Cep162 Centrosomal protein of 162 kDa, Mus musculus [Q6ZQ06]

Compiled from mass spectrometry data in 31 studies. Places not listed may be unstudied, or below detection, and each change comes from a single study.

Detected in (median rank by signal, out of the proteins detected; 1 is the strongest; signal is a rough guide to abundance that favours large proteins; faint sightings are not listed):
• heart endothelial cells  rank 46 of 820 (1 study)
• BV-2 cells  rank 610 of 6100 (2 studies, 340 to 880)
• RAW264.7 cells  rank 620 of 1900 (2 studies, 140 to 1100)
• cortical GFP-negative cells  rank 1200 of 4700 (1 study)
• alveolar macrophages  rank 1100 of 4000 (1 study)
• Th17 cells  rank 1800 of 6000 (1 study)
• cortical neurons  rank 3000 of 7000 (2 studies, 1300 to 4800)
• induced regulatory T cells  rank 2400 of 3800 (1 study)
• embryonic stem cells  rank 2700 of 4900 (3 studies, 2200 to 3200)
• cytotoxic T cells  rank 3200 of 6800 (2 studies, 2200 to 4300)
• bone marrow-derived macrophages  rank 4100 of 7800 (1 study)
• embryonic fibroblasts  rank 4300 of 6900 (1 study)
• round spermatids  rank 4300 of 7000 (1 study)
• blood progenitor cells  rank 4800 of 8300 (1 study)
• spermatogonia  rank 5100 of 7300 (1 study)

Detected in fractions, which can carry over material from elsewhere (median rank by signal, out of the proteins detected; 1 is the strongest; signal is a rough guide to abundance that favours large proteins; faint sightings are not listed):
• hippocampus, synaptic membranes  rank 560 of 2900 (1 study)
• bone marrow, cytoplasm  rank 960 of 7300 (1 study)
• prefrontal cortex, synaptic membranes  rank 680 of 3100 (1 study)

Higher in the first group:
• rapamycin vs no rapamycin, both with anti-IgM + anti-CD40 + IL-4 [primary B cells from mouse lymph nodes, activated in culture]: 4.6× (n=3)
• anti-CD40 (40 h) vs naive [B cells purified from lymph nodes of adult C57BL/6 mice]: 29× (n=3)
• 24 h starvation vs untreated [cultured Kras-driven mouse cancer cells (PMXS vector control line)]: 1.8× (n=3)
• Mycobacterium tuberculosis infection (MOI 5, 24 h) vs uninfected [J774.2 mouse macrophage cells]: 2× (n=3)

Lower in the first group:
• LPS and IL-4 (24 h) vs naive [CD19+ B cells sorted from lymph nodes of adult C57BL/6 mice]: 3.9× (n=3)
• Ybx1 shRNA knockdown vs non-targeting shRNA [mouse Ba/F3 pro-B cells expressing JAK2 V617F]: 1.6× (n=4)
• glutamate (30 min) vs untreated [cultured primary cortical neurons from mouse embryos (DIV7)]: 1.6× (n=3)

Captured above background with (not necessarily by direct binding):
• p60-AmotL2 BioID vs empty vector BioID, both with biotin [biotin-treated BioID pull-downs from mouse MS1 endothelial cells]: quantified only in p60-AmotL2 (n=3)
• KLF5 antibody pull-down vs IgG control [anti-KLF5 and control IgG immunoprecipitations from mouse trophoblast stem cells]: quantified only in TSC KLF5 (n=3)

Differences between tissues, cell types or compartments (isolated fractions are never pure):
• cerebellum vs hippocampus, males [Mus musculus synaptic membranes]: 12× lower (n=4)
• GFP-positive interneurons vs GFP-negative cells, both sham [Mus musculus]: 2.1× lower (n=6)

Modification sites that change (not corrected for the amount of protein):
• S160 and/or S163 phosphorylation (Q6ZQ06): chronic insulin vs untreated, both insulin-stimulated [mouse 3T3-L1 adipocytes differentiated in culture]: 2.3× higher (n=4)
• S160 and/or S163 phosphorylation (Q6ZQ06): dexamethasone vs untreated, both unstimulated [mouse 3T3-L1 adipocytes differentiated in culture]: 1.9× higher (n=4)
• S160 and/or S163 phosphorylation (Q6ZQ06): TNF vs untreated, both unstimulated [mouse 3T3-L1 adipocytes differentiated in culture]: 2.1× higher (n=4)
• S21 and/or S24 phosphorylation (Q6ZQ06): Ybx1 shRNA knockdown vs non-targeting shRNA [mouse Ba/F3 pro-B cells expressing JAK2 V617F]: 1.9× higher (n=4)
• S899 phosphorylation (Q6ZQ06): ruxolitinib and EPO vs EPO alone, wild-type JAK2 [mouse Ba/F3 pro-B cells expressing JAK2]: 2× lower (n=4)
• S899 phosphorylation (Q6ZQ06): 4OHT induction of cRAF-ErT2 (2 h) vs non-induced, both with DMSO [Erk1-knockout, Erk2-null mouse embryonic stem cells expressing analogue-sensitive Erk2 Q103A and inducible cRAF-ErT2]: 1.7× lower (n=3)